**Compounds captured on XAD16 resin from anaerobic Staphylococcus aureus monocultures in BHI broth**

Staphylococcus aureus strain JE2, a community-associated MRSA lineage widely used in the laboratory, was grown alone anaerobically for several days in brain heart infusion broth with XAD16 adsorbent resin. The resin collects hydrophobic small molecules from the culture. It was extracted with methanol and analysed by reversed-phase LC-MS/MS, and compounds were named by library matching of fragment spectra.

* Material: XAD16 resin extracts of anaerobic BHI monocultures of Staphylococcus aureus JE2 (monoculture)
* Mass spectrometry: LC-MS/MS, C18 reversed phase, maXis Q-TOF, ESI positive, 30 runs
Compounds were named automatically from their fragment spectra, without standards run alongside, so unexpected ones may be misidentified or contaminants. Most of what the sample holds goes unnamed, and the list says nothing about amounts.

Guanine: seen in 17 of 30 runs; 1-Acetyl-beta-carboline: seen in 16 of 30 runs; N-Lactoyl-phenylalanine: seen in 13 of 30 runs; cyclo(Tyr-Pro): seen in 10 of 30 runs; Phe-C6:0: seen in 7 of 30 runs; N-Formylkynurenine: seen in 2 of 30 runs.

The identifications include the cyclic dipeptide cyclo(Tyr-Pro), the N-acyl amino acid N-lactoyl-phenylalanine and the tryptophan oxidation product N-formylkynurenine. Because the broth is rich in peptides and other infusion components, some compounds may come from the medium rather than from bacterial metabolism.